== IMA1, Alpha-amylase inhibitor 0.28, Triticum aestivum ==

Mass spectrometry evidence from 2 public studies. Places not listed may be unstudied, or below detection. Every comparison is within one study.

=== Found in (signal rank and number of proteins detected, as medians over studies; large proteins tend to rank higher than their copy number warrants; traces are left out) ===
* sourdough (microbial community with Triticum aestivum); rank 3 of 2500 (1 study)
* wheat flour; rank 3 of 1900 (1 study)
* yeast bread (Triticum aestivum with Saccharomyces cerevisiae); rank 4 of 1400 (1 study)
* sourdough bread (microbial community with Triticum aestivum); rank 5 of 1800 (1 study)

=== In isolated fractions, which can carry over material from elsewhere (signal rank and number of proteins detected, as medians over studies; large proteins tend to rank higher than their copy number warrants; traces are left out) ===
* grain flour, albumin/globulin extract; rank 8 of 430 (1 study)